Antitoxin (orf19.36.1), Candida albicans [A0A1D8PHQ3]

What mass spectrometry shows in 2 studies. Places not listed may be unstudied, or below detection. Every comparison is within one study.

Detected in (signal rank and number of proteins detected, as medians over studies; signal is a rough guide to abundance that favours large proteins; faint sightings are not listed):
• cultured cells; rank 690 of 3300 (1 study)
• bone marrow-derived macrophages (Mus musculus with Candida albicans); rank 4600 of 9300 (1 study)

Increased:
• Candida albicans SC5314 cells; Lee medium vs YNB minimal medium: 3.6-fold (n=4)